At3g26450 Major latex protein, putative, Arabidopsis thaliana [AT3G26450]

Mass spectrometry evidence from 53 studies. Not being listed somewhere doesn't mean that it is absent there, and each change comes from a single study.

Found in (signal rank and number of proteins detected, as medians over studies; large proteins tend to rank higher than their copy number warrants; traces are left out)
• leaf epidermis (Arabidopsis thaliana with Fusarium graminearum)  #240 of 3600 (1 study)
• leaf epidermis  #260 of 3700 (1 study)
• shoot  #470 of 3700 (5 studies, 250 to 1200)
• whole plant  #560 of 4600 (5 studies, 350 to 1300)
• rosette  #450 of 2500 (5 studies, 240 to 690)
• leaf  #520 of 2500 (13 studies, middle half 300 to 740)
• seedling  #770 of 3900 (18 studies, middle half 550 to 880)
• leaf trichomes  #380 of 940 (1 study)
• root  #1300 of 6600 (5 studies, 370 to 4800)
• seedling (Arabidopsis thaliana with Actinacidiphila cocklensis)  #810 of 2400 (1 study)
• seedling (Arabidopsis thaliana with Actinacidiphila bryophytorum)  #910 of 2400 (1 study)

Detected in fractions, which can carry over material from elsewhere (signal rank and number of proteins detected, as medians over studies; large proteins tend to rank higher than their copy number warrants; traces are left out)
• hypocotyl, cytosol  #58 of 2900 (1 study)
• cotyledon, soluble fraction  #200 of 1800 (1 study)
• leaf, apoplastic fluid  #190 of 1300 (1 study)
• leaf, membranes  #340 of 2600 (1 study)

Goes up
• seeds of Arabidopsis thaliana Col-0; 72 h vs 48 h after imbibition: 21-fold (n=3)
• whole seedlings of Arabidopsis thaliana Col-0 grown 3 days in the dark; 12 h white light vs 0 h (etiolated): 1.6-fold (n=3)
• whole seedlings of Arabidopsis thaliana Col-0 grown 3 days in the dark; 24 h white light vs 0 h (etiolated): 1.8-fold (n=3)
• whole seedlings of Arabidopsis thaliana Col-0 grown 3 days in the dark; 48 h white light vs 0 h (etiolated): 2.2-fold (n=3)
• whole seedlings of Arabidopsis thaliana Col-0 grown 3 days in the dark; 72 h white light vs 0 h (etiolated): 2.3-fold (n=3)
• whole seedlings of Arabidopsis thaliana Col-0 grown 3 days in the dark; 96 h white light vs 0 h (etiolated): 2.5-fold (n=3)
• seedlings of Arabidopsis thaliana Col-0; 150 mM NaCl for 2 days vs untreated, in Col-0: 1.9-fold (n=3)
• 6-day-old Arabidopsis thaliana Col-0 seedlings; lincomycin vs untreated, in Col-0: 2.4-fold (n=3)
• 6-day-old Arabidopsis thaliana gun1-102 mutant seedlings; lincomycin vs untreated, in gun1-102 mutant: 2.8-fold (n=3)
• Arabidopsis thaliana Col-0 plants; nitrogen starvation vs control with nitrogen: 2.3-fold (n=4)
• Arabidopsis thaliana plants; nitrogen starvation vs control with nitrogen, in atg5 knockout: 2.4-fold (n=4)
• Arabidopsis thaliana plants; nitrogen starvation vs control with nitrogen, in atg7 knockout: 2-fold (n=4)

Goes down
• apoplastic fluid from leaves of Arabidopsis thaliana; Albugo candida Nc2 infection (10 days) vs uninfected: 3.1-fold (n=3)

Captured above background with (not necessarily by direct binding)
• anti-FLAG pull-downs from roots of Arabidopsis thaliana fei1fei2 seedlings; FLAG-tagged wild-type HSP70-1 pull-down vs untagged control: 2.1-fold (n=6)